CFAP96 Cilia-and flagella-associated protein 96, Homo sapiens [A7E2U8]

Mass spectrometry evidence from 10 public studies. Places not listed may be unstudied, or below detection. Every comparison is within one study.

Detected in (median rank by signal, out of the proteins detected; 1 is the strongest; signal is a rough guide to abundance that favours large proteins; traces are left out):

sperm | rank 1100 of 2600 (7 studies, 830 to 3100)
bronchoalveolar lavage fluid | rank 1800 of 4600 (1 study)
nasal epithelium ALI culture (Homo sapiens with Severe acute respiratory syndrome coronavirus 2) | rank 2900 of 4300 (1 study)
nasal epithelium ALI culture | rank 2900 of 4300 (1 study)

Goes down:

iPSC 201B7 vs parental dermal fibroblasts, in human induced pluripotent stem cells 201B7 vs human dermal fibroblasts HDF1388 in culture: quantified only in Fibroblasts (n=3)